## CHLRE_09g402256v5 (Uncharacterized protein) in Chlamydomonas reinhardtii

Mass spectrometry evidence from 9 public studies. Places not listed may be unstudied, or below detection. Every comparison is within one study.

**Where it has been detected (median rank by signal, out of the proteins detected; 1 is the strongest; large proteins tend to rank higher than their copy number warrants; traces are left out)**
- cultured cells	#2000 of 3400 (7 studies, 1200 to 3300)

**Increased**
- high light for 24 h vs normal light [Chlamydomonas reinhardtii cells grown photoautotrophically in TP medium (strains CC-124, CC-125 and CC-4375 IFT46::YFP)]: 1.7-fold (n=12)
- very low CO2 (24 h) vs high CO2, in wild type [Chlamydomonas reinhardtii CC-4349 cells grown photoautotrophically]: 1.6-fold (n=6)